Title: Proteins captured by a retinal-like aldehyde dehydrogenase probe in human MCF7 breast cancer cells

MCF7 breast cancer cells were treated in culture with STA-181 or with DMSO alone. STA-181 is a clickable activity-based probe modeled on retinal that labels active aldehyde dehydrogenases. Labeled proteins were biotinylated by click chemistry, enriched on avidin and measured by label-free mass spectrometry. This was done as part of a comparison across several breast cancer lines.

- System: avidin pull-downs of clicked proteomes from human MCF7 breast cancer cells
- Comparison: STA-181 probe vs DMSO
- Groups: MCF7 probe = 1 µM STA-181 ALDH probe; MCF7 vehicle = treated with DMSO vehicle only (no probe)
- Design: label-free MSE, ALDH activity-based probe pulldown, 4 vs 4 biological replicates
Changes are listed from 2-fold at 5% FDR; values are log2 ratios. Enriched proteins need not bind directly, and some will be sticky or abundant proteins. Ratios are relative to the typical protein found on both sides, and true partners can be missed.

Of 38 proteins compared, 4 were enriched.

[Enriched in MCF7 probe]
symbol	protein	log2_ratio	q
VDAC2	Non-selective voltage-gated ion channel VDAC2	+3.4	1e-06
SLC25A3	Solute carrier family 25 member 3	+1.3	0.003

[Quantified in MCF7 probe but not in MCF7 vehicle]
gene	name	replicates_detected
REEP5	Receptor expression-enhancing protein 5	4/4
HSDL1	Inactive hydroxysteroid dehydrogenase-like protein 1	4/4

No aldehyde dehydrogenase appears among the enriched proteins in this line. The enriched proteins are membrane proteins: the mitochondrial channel VDAC2, the phosphate carrier SLC25A3 and the ER-shaping protein REEP5, along with HSDL1.